# CHLRE_15g640400v5 – RAP domain-containing protein, Chlamydomonas reinhardtii

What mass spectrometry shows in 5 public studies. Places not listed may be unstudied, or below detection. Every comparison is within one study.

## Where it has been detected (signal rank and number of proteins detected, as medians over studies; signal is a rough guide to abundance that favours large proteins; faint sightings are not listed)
- cultured cells; no. 2800 of 6200 (4 studies, 1800 to 4000)

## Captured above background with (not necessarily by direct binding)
- anti-HA pull-downs from Chlamydomonas reinhardtii cells | HA-tagged uL5 pull-down (chloramphenicol) vs untagged control pull-down | 7-fold (n=3)
- anti-HA pull-downs from Chlamydomonas reinhardtii cells | HA-tagged uS3 pull-down (chloramphenicol) vs wild-type untagged control pull-down | quantified only in uS3 chloramphenicol (n=3)